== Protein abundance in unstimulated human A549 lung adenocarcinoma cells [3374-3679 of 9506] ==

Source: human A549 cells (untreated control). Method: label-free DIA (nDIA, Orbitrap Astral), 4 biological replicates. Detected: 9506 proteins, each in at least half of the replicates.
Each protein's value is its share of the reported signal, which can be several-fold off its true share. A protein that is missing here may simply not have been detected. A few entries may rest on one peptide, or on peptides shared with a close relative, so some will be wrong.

3374. ATP-binding cassette sub-family B member 10, mitochondrial (ABCB10); 35 ppm
3375. Protein unc-119 homolog B (UNC119B); 35 ppm
3376. Cullin-5 (CUL5); 35 ppm
3377. Kinesin-like protein KIF1C (KIF1C); 35 ppm
3378. Mitochondrial import inner membrane translocase subunit Tim8 A (TIMM8A); 35 ppm
3379. Scavenger receptor class B member 1 (SCARB1); 35 ppm
3380. COMM domain-containing protein 2 (COMMD2); 35 ppm
3381. Small ribosomal subunit protein uS14m (MRPS14); 35 ppm
3382. Mitochondrial potassium channel (CCDC51); 35 ppm
3383. MOB-like protein phocein (MOB4); 35 ppm
3384. Glutaredoxin-related protein 5, mitochondrial (GLRX5); 35 ppm
3385. CDGSH iron-sulfur domain-containing protein 1 (CISD1); 35 ppm
3386. Syntaxin-binding protein 1 (STXBP1); 35 ppm
3387. A-kinase anchor protein 13 (AKAP13); 35 ppm
3388. Tumor necrosis factor receptor type 1-associated DEATH domain protein (TRADD); 35 ppm
3389. Ribonuclease P protein subunit p20 (POP7); 35 ppm
3390. Bromodomain adjacent to zinc finger domain protein 1A (BAZ1A); 35 ppm
3391. Acyl-coenzyme A diphosphatase NUDT19 (NUDT19); 35 ppm
3392. Threonylcarbamoyl-AMP synthase (YRDC); 35 ppm
3393. Armadillo repeat-containing protein 8 (ARMC8); 35 ppm
3394. Histidine--tRNA ligase, mitochondrial (HARS2); 35 ppm
3395. Nuclear nucleic acid-binding protein C1D (C1D); 35 ppm
3396. Ribonuclease H2 subunit A (RNASEH2A); 35 ppm
3397. RAF proto-oncogene serine/threonine-protein kinase (RAF1); 35 ppm
3398. Armadillo repeat-containing protein 6 (ARMC6); 35 ppm
3399. Tyrosine-protein kinase HCK (HCK); 35 ppm
3400. Small ribosomal subunit protein mS40 (MRPS18B); 35 ppm
3401. SHC-transforming protein 1 (SHC1); 35 ppm
3402. Delta-aminolevulinic acid dehydratase (ALAD); 35 ppm
3403. CDKN2A-interacting protein (CDKN2AIP); 35 ppm
3404. von Willebrand factor A domain-containing protein 8 (VWA8); 35 ppm
3405. Endoribonuclease YbeY (YBEY); 35 ppm
3406. Deubiquitinating protein VCPIP1 (VCPIP1); 35 ppm
3407. Oxysterol-binding protein-related protein 8 (OSBPL8); 35 ppm
3408. Golgin subfamily A member 4 (GOLGA4); 35 ppm
3409. Lys-63-specific deubiquitinase BRCC36 (BRCC3); 35 ppm
3410. Translocation protein SEC62 (SEC62); 35 ppm
3411. Glycogen synthase kinase-3 beta (GSK3B); 35 ppm
3412. Lysophosphatidylcholine acyltransferase 1 (LPCAT1); 35 ppm
3413. Ribose-5-phosphate isomerase (RPIA); 35 ppm
3414. Origin recognition complex subunit 2 (ORC2); 35 ppm
3415. COMM domain-containing protein 10 (COMMD10); 35 ppm
3416. Cadherin-2 (CDH2); 35 ppm
3417. Pumilio homolog 2 (PUM2); 35 ppm
3418. E3 ubiquitin-protein ligase UHRF1 (UHRF1); 34 ppm
3419. Isovaleryl-CoA dehydrogenase, mitochondrial (IVD); 34 ppm
3420. Nuclear autoantigen Sp-100 (SP100); 34 ppm
3421. Iron-sulfur clusters transporter ABCB7, mitochondrial (ABCB7); 34 ppm
3422. Angiogenic factor with G patch and FHA domains 1 (AGGF1); 34 ppm
3423. DCN1-like protein 5 (DCUN1D5); 34 ppm
3424. RNA-binding protein 26 (RBM26); 34 ppm
3425. Plexin-B2 (PLXNB2); 34 ppm
3426. Transcription elongation factor A protein 2 (TCEA2); 34 ppm
3427. Heat shock factor-binding protein 1 (HSBP1); 34 ppm
3428. Protein GOLM2 (GOLM2); 34 ppm
3429. Queuine tRNA-ribosyltransferase accessory subunit 2 (QTRT2); 34 ppm
3430. Coiled-coil domain-containing protein 43 (CCDC43); 34 ppm
3431. Cyclin-dependent kinase 7 (CDK7); 34 ppm
3432. Ras-related protein Rab-9A (RAB9A); 34 ppm
3433. Epsin-1 (EPN1); 34 ppm
3434. Phosphatidylinositol 3-kinase catalytic subunit type 3 (PIK3C3); 34 ppm
3435. Zinc finger CCCH domain-containing protein 7B (ZC3H7B); 34 ppm
3436. Chitobiosyldiphosphodolichol beta-mannosyltransferase (ALG1); 34 ppm
3437. DNA-directed RNA polymerases I, II, and III subunit RPABC3 (POLR2H); 34 ppm
3438. RNA-binding protein 15 (RBM15); 34 ppm
3439. Regulation of nuclear pre-mRNA domain-containing protein 2 (RPRD2); 34 ppm
3440. REST corepressor 3 (RCOR3); 34 ppm
3441. Fragile X messenger ribonucleoprotein 1 (FMR1); 34 ppm
3442. Crooked neck-like protein 1 (CRNKL1); 34 ppm
3443. U3 small nucleolar RNA-associated protein 25 homolog (UTP25); 34 ppm
3444. UPF0598 protein C8orf82 (C8orf82); 34 ppm
3445. Protein BUD31 homolog (BUD31); 34 ppm
3446. Sulfhydryl oxidase 2 (QSOX2); 34 ppm
3447. Cystathionine beta-synthase (CBS); 34 ppm
3448. Glycine dehydrogenase (decarboxylating), mitochondrial (GLDC); 34 ppm
3449. Vacuolar protein sorting-associated protein 28 homolog (VPS28); 34 ppm
3450. Alanine--tRNA ligase, mitochondrial (AARS2); 34 ppm
3451. Chromatin assembly factor 1 subunit B (CHAF1B); 34 ppm
3452. Neurofibromin (NF1); 34 ppm
3453. Ubiquitin-conjugating enzyme E2 Z (UBE2Z); 34 ppm
3454. DNA-binding protein inhibitor ID-1 (ID1); 34 ppm
3455. ADP-ribosylation factor-binding protein GGA2 (GGA2); 34 ppm
3456. Esterase OVCA2 (OVCA2); 34 ppm
3457. F-box only protein 7 (FBXO7); 34 ppm
3458. Transport and Golgi organization protein 1 homolog (MIA3); 34 ppm
3459. Small ribosomal subunit protein mS33 (MRPS33); 34 ppm
3460. Activating signal cointegrator 1 complex subunit 2 (ASCC2); 34 ppm
3461. Monoglyceride lipase (MGLL); 34 ppm
3462. Hyaluronan mediated motility receptor (HMMR); 34 ppm
3463. Protein KRI1 homolog (KRI1); 34 ppm
3464. Keratin, type II cytoskeletal 80 (KRT80); 34 ppm
3465. Ganglioside-induced differentiation-associated protein 1 (GDAP1); 34 ppm
3466. Membrane cofactor protein (CD46); 34 ppm
3467. Endonuclease G, mitochondrial (ENDOG); 34 ppm
3468. Serine/threonine-protein kinase 25 (STK25); 34 ppm
3469. Neurabin-2 (PPP1R9B); 34 ppm
3470. Ubiquitin-like protein 4A (UBL4A); 34 ppm
3471. Vesicle transport protein SFT2C (SFT2D3); 34 ppm
3472. E3 ubiquitin-protein ligase ARIH1 (ARIH1); 34 ppm
3473. Rho GTPase-activating protein 18 (ARHGAP18); 34 ppm
3474. Protein FRG1 (FRG1); 34 ppm
3475. Mitochondrial ribonuclease P catalytic subunit (PRORP); 34 ppm
3476. Trafficking protein particle complex subunit 4 (TRAPPC4); 33 ppm
3477. Serine/threonine-protein kinase Nek7 (NEK7); 33 ppm
3478. FAS-associated death domain protein (FADD); 33 ppm
3479. F-actin-uncapping protein LRRC16A (CARMIL1); 33 ppm
3480. Cleavage and polyadenylation specificity factor subunit 4 (CPSF4); 33 ppm
3481. Zinc transporter 7 (SLC30A7); 33 ppm
3482. Protein phosphatase 1A (PPM1A); 33 ppm
3483. Peroxisomal membrane protein 11B (PEX11B); 33 ppm
3484. Glycerol-3-phosphate dehydrogenase 1-like protein (GPD1L); 33 ppm
3485. EH domain-binding protein 1-like protein 1 (EHBP1L1); 33 ppm
3486. Acyl-CoA (8-3)-desaturase (FADS1); 33 ppm
3487. Interferon-induced protein with tetratricopeptide repeats 5 (IFIT5); 33 ppm
3488. E3 ubiquitin-protein ligase TRIM33 (TRIM33); 33 ppm
3489. Serine/threonine-protein kinase VRK2 (VRK2); 33 ppm
3490. Engulfment and cell motility protein 2 (ELMO2); 33 ppm
3491. Protein ITPRID2 (ITPRID2); 33 ppm
3492. Small ribosomal subunit protein uS5m (MRPS5); 33 ppm
3493. Dimethyladenosine transferase 1, mitochondrial (TFB1M); 33 ppm
3494. Protein FAM177A1 (FAM177A1); 33 ppm
3495. Alpha-mannosidase 2 (MAN2A1); 33 ppm
3496. Sortilin (SORT1); 33 ppm
3497. E3 ubiquitin-protein ligase UBR5 (UBR5); 33 ppm
3498. Disks large-associated protein 5 (DLGAP5); 33 ppm
3499. Protein LBH (LBH); 33 ppm
3500. Endoplasmic reticulum aminopeptidase 1 (ERAP1); 33 ppm
3501. Anaphase-promoting complex subunit 1 (ANAPC1); 33 ppm
3502. COMM domain-containing protein 5 (COMMD5); 33 ppm
3503. Activity-dependent neuroprotector homeobox protein (ADNP); 33 ppm
3504. E3 ubiquitin-protein ligase LRSAM1 (LRSAM1); 33 ppm
3505. Mediator of RNA polymerase II transcription subunit 23 (MED23); 33 ppm
3506. Unconventional myosin-Va (MYO5A); 33 ppm
3507. 28S rRNA (uridine-N(3))-methyltransferase (SPOUT1); 33 ppm
3508. Pre-mRNA-splicing factor ATP-dependent RNA helicase DHX16 (DHX16); 33 ppm
3509. Short-chain dehydrogenase/reductase 3 (DHRS3); 33 ppm
3510. Peptidylprolyl isomerase domain and WD repeat-containing protein 1 (PPWD1); 33 ppm
3511. Calcium uptake protein 1, mitochondrial (MICU1); 33 ppm
3512. Dual specificity mitogen-activated protein kinase kinase 4 (MAP2K4); 33 ppm
3513. Cysteine and glycine-rich protein 3 (CSRP3); 33 ppm
3514. Tetratricopeptide repeat protein 27 (TTC27); 33 ppm
3515. Anoctamin-10 (ANO10); 33 ppm
3516. tRNA (adenine(58)-N(1))-methyltransferase catalytic subunit TRMT61A (TRMT61A); 33 ppm
3517. Importin-11 (IPO11); 33 ppm
3518. Protein YIF1A (YIF1A); 33 ppm
3519. CCR4-NOT transcription complex subunit 7 (CNOT7); 33 ppm
3520. Retinol dehydrogenase 13 (RDH13); 33 ppm
3521. Ras-related protein Rab-4B (RAB4B); 33 ppm
3522. Probable RNA-binding protein 19 (RBM19); 33 ppm
3523. Methyl-CpG-binding domain protein 2 (MBD2); 33 ppm
3524. Centrin-2 (CETN2); 33 ppm
3525. Liprin-alpha-1 (PPFIA1); 33 ppm
3526. Probable E3 ubiquitin-protein ligase HERC1 (HERC1); 33 ppm
3527. Transcriptional enhancer factor TEF-1 (TEAD1); 33 ppm
3528. Ras-related protein Rab-22A (RAB22A); 33 ppm
3529. Vacuolar protein sorting-associated protein 18 homolog (VPS18); 33 ppm
3530. Ragulator complex protein LAMTOR4 (LAMTOR4); 33 ppm
3531. Cytochrome P450 1B1 (CYP1B1); 33 ppm
3532. Nuclear cap-binding protein subunit 3 (NCBP3); 33 ppm
3533. REST corepressor 1 (RCOR1); 33 ppm
3534. B-cell lymphoma/leukemia 10 (BCL10); 33 ppm
3535. Double-stranded RNA-binding protein Staufen homolog 2 (STAU2); 33 ppm
3536. BET1-like protein (BET1L); 33 ppm
3537. Nucleotidyltransferase MB21D2 (MB21D2); 33 ppm
3538. Diphosphomevalonate decarboxylase (MVD); 33 ppm
3539. 2-methoxy-6-polyprenyl-1,4-benzoquinol methylase, mitochondrial (COQ5); 32 ppm
3540. Exocyst complex component 1 (EXOC1); 32 ppm
3541. Protein Njmu-R1 (C17orf75); 32 ppm
3542. NBAS subunit of NRZ tethering complex (NBAS); 32 ppm
3543. Mitogen-activated protein kinase 14 (MAPK14); 32 ppm
3544. SR-related and CTD-associated factor 4 (SCAF4); 32 ppm
3545. Phosphatidylinositol 5-phosphate 4-kinase type-2 gamma (PIP4K2C); 32 ppm
3546. Disks large homolog 1 (DLG1); 32 ppm
3547. Nuclear transcription factor Y subunit gamma (NFYC); 32 ppm
3548. Golgi SNAP receptor complex member 2 (GOSR2); 32 ppm
3549. N-alpha-acetyltransferase 40 (NAA40); 32 ppm
3550. Probable ATP-dependent RNA helicase DDX20 (DDX20); 32 ppm
3551. TBC1 domain family member 17 (TBC1D17); 32 ppm
3552. 3'-5' exoribonuclease 1 (ERI1); 32 ppm
3553. Golgin subfamily B member 1 (GOLGB1); 32 ppm
3554. Chromatin modification-related protein MEAF6 (MEAF6); 32 ppm
3555. EKC/KEOPS complex subunit GON7 (GON7); 32 ppm
3556. Coiled-coil domain-containing protein 12 (CCDC12); 32 ppm
3557. Formin-like protein 2 (FMNL2); 32 ppm
3558. Adaptin ear-binding coat-associated protein 2 (NECAP2); 32 ppm
3559. Phosphatidate cytidylyltransferase, mitochondrial (TAMM41); 32 ppm
3560. Transforming growth factor-beta-induced protein ig-h3 (TGFBI); 32 ppm
3561. Tetraspanin-3 (TSPAN3); 32 ppm
3562. DNA-directed RNA polymerases I, II, and III subunit RPABC4 (POLR2K); 32 ppm
3563. Solute carrier family 52, riboflavin transporter, member 2 (SLC52A2); 32 ppm
3564. Neurochondrin (NCDN); 32 ppm
3565. Lysosomal acid phosphatase (ACP2); 32 ppm
3566. NADH-ubiquinone oxidoreductase chain 5 (MT-ND5); 32 ppm
3567. Nuclear factor NF-kappa-B p105 subunit (NFKB1); 32 ppm
3568. Ceroid-lipofuscinosis neuronal protein 6 (CLN6); 32 ppm
3569. Ras-related protein Rap-2a (RAP2A); 32 ppm
3570. Retinaldehyde dehydrogenase 3 (ALDH1A3); 32 ppm
3571. Ras-specific guanine nucleotide-releasing factor 2 (RASGRF2); 32 ppm
3572. Synaptogyrin-1 (SYNGR1); 32 ppm
3573. Non-structural maintenance of chromosomes element 3 homolog (NSMCE3); 32 ppm
3574. Trafficking protein particle complex subunit 5 (TRAPPC5); 32 ppm
3575. Keratin, type II cytoskeletal 1 (KRT1); 32 ppm
3576. Prolyl 3-hydroxylase 3 (P3H3); 32 ppm
3577. Cytoplasmic 60S subunit biogenesis factor ZNF622 (ZNF622); 32 ppm
3578. A-kinase anchor protein 1, mitochondrial (AKAP1); 32 ppm
3579. Deoxynucleoside triphosphate triphosphohydrolase SAMHD1 (SAMHD1); 32 ppm
3580. Vacuolar protein sorting-associated protein 52 homolog (VPS52); 32 ppm
3581. Solute carrier family 12 member 7 (SLC12A7); 32 ppm
3582. Protein FMC1 homolog (FMC1); 32 ppm
3583. Phytanoyl-CoA hydroxylase-interacting protein (PHYHIP); 32 ppm
3584. Spindlin-2B (SPIN2B); 32 ppm
3585. Thymocyte nuclear protein 1 (THYN1); 32 ppm
3586. Rho GTPase-activating protein 35 (ARHGAP35); 32 ppm
3587. Frataxin, mitochondrial (FXN); 32 ppm
3588. ATPase MORC2 (MORC2); 32 ppm
3589. Glutamine amidotransferase-like class 1 domain-containing protein 1 (GATD1); 32 ppm
3590. Rab11 family-interacting protein 1 (RAB11FIP1); 32 ppm
3591. Interleukin-1 receptor-associated kinase 4 (IRAK4); 32 ppm
3592. Glutathione S-transferase Mu 3 (GSTM3); 32 ppm
3593. Signal transducer and activator of transcription 6 (STAT6); 32 ppm
3594. Breakpoint cluster region protein (BCR); 32 ppm
3595. Methylmalonate-semialdehyde/malonate-semialdehyde dehydrogenase [acylating], mitochondrial (ALDH6A1); 32 ppm
3596. WASH complex subunit 4 (WASHC4); 32 ppm
3597. Band 4.1-like protein 1 (EPB41L1); 32 ppm
3598. rRNA-processing protein FCF1 homolog (FCF1); 32 ppm
3599. Alpha-globin transcription factor CP2 (TFCP2); 32 ppm
3600. Peptide deformylase, mitochondrial (PDF); 32 ppm
3601. Pre-mRNA-processing factor 17 (CDC40); 32 ppm
3602. Set1/Ash2 histone methyltransferase complex subunit ASH2 (ASH2L); 32 ppm
3603. Ras-related protein Rab-12 (RAB12); 32 ppm
3604. Charged multivesicular body protein 2b (CHMP2B); 32 ppm
3605. Tyrosine-protein kinase Lyn (LYN); 32 ppm
3606. Protein PAT1 homolog 1 (PATL1); 32 ppm
3607. Protein YIPF3 (YIPF3); 32 ppm
3608. Acyl-CoA-binding domain-containing protein 6 (ACBD6); 32 ppm
3609. WD repeat and FYVE domain-containing protein 1 (WDFY1); 32 ppm
3610. sn-1-specific diacylglycerol lipase ABHD11 (ABHD11); 32 ppm
3611. Serine/threonine-protein phosphatase 6 regulatory subunit 1 (PPP6R1); 32 ppm
3612. Chromobox protein homolog 8 (CBX8); 32 ppm
3613. Nucleosome-remodeling factor subunit BPTF (BPTF); 32 ppm
3614. Brefeldin A-inhibited guanine nucleotide-exchange protein 2 (ARFGEF2); 32 ppm
3615. Acylphosphatase-1 (ACYP1); 31 ppm
3616. Kinesin-like protein KIF1B (KIF1B); 31 ppm
3617. G patch domain-containing protein 4 (GPATCH4); 31 ppm
3618. U3 small nucleolar RNA-associated protein 6 homolog (UTP6); 31 ppm
3619. Renin receptor (ATP6AP2); 31 ppm
3620. Spindlin-1 (SPIN1); 31 ppm
3621. Transcriptional regulator QRICH1 (QRICH1); 31 ppm
3622. NF-kappa-B essential modulator (IKBKG); 31 ppm
3623. Ensconsin (MAP7); 31 ppm
3624. WAS/WASL-interacting protein family member 1 (WIPF1); 31 ppm
3625. Corrinoid adenosyltransferase MMAB (MMAB); 31 ppm
3626. Frizzled-2 (FZD2); 31 ppm
3627. Transcriptional repressor protein YY1 (YY1); 31 ppm
3628. PDZ domain-containing protein 11 (PDZD11); 31 ppm
3629. Sodium-dependent multivitamin transporter (SLC5A6); 31 ppm
3630. Transcriptional regulator ATRX (ATRX); 31 ppm
3631. Rho GTPase-activating protein 12 (ARHGAP12); 31 ppm
3632. Chromodomain Y-like protein (CDYL); 31 ppm
3633. ATPase family gene 2 protein homolog B (AFG2B); 31 ppm
3634. tRNA (guanine(26)-N(2))-dimethyltransferase (TRMT1); 31 ppm
3635. Zinc finger protein 512 (ZNF512); 31 ppm
3636. NAD(P)H oxidoreductase RTN4IP1, mitochondrial (RTN4IP1); 31 ppm
3637. Nuclear envelope pore membrane protein POM 121C (POM121C); 31 ppm
3638. E3 ubiquitin-protein ligase TRIM4 (TRIM4); 31 ppm
3639. Tetraspanin-14 (TSPAN14); 31 ppm
3640. ADP-ribosylation factor-like protein 15 (ARL15); 31 ppm
3641. Regulatory-associated protein of mTOR (RPTOR); 31 ppm
3642. Neuroguidin (NGDN); 31 ppm
3643. Diphthine methyl ester synthase (DPH5); 31 ppm
3644. E3 ubiquitin-protein ligase CBL (CBL); 31 ppm
3645. Receptor-type tyrosine-protein phosphatase eta (PTPRJ); 31 ppm
3646. Kinesin-like protein KIF21A (KIF21A); 31 ppm
3647. Protein YIPF6 (YIPF6); 31 ppm
3648. BRISC complex subunit Abraxas 2 (ABRAXAS2); 31 ppm
3649. Acyl-CoA:lysophosphatidylglycerol acyltransferase 1 (LPGAT1); 31 ppm
3650. TBC1 domain family member 9B (TBC1D9B); 31 ppm
3651. Chromodomain-helicase-DNA-binding protein 8 (CHD8); 31 ppm
3652. Methyl-CpG-binding protein 2 (MECP2); 31 ppm
3653. Ethanolamine-phosphate cytidylyltransferase (PCYT2); 31 ppm
3654. Activator of basal transcription 1 (ABT1); 31 ppm
3655. Protein regulator of cytokinesis 1 (PRC1); 31 ppm
3656. Dynactin subunit 5 (DCTN5); 31 ppm
3657. Solute carrier family 67 member A1 (SLC67A1); 31 ppm
3658. Serine dehydratase-like (SDSL); 31 ppm
3659. Mediator of RNA polymerase II transcription subunit 24 (MED24); 31 ppm
3660. Adrenodoxin, mitochondrial (FDX1); 31 ppm
3661. Villin-1 (VIL1); 31 ppm
3662. Afadin (AFDN); 31 ppm
3663. Prolyl 3-hydroxylase OGFOD1 (OGFOD1); 31 ppm
3664. E3 ubiquitin-protein ligase RNF181 (RNF181); 31 ppm
3665. E3 ubiquitin-protein ligase RING1 (RING1); 31 ppm
3666. DDB1- and CUL4-associated factor 8 (DCAF8); 31 ppm
3667. RNA-binding motif, single-stranded-interacting protein 2 (RBMS2); 31 ppm
3668. Transcriptional coactivator YAP1 (YAP1); 31 ppm
3669. Leucine-rich repeat and WD repeat-containing protein 1 (LRWD1); 31 ppm
3670. Ribosomal RNA-processing protein 8 (RRP8); 31 ppm
3671. NADH-ubiquinone oxidoreductase chain 4 (MT-ND4); 31 ppm
3672. Ribonuclease P protein subunit p38 (RPP38); 31 ppm
3673. Serine/threonine-protein kinase TAO3 (TAOK3); 31 ppm
3674. Leucine-rich repeat protein SHOC-2 (SHOC2); 31 ppm
3675. Glutamine-dependent NAD(+) synthetase (NADSYN1); 31 ppm
3676. Kinesin-like protein KIFC1 (KIFC1); 31 ppm
3677. Large ribosomal subunit protein mL48 (MRPL48); 31 ppm
3678. Calbindin (CALB1); 31 ppm
3679. AP-3 complex subunit sigma-2 (AP3S2); 31 ppm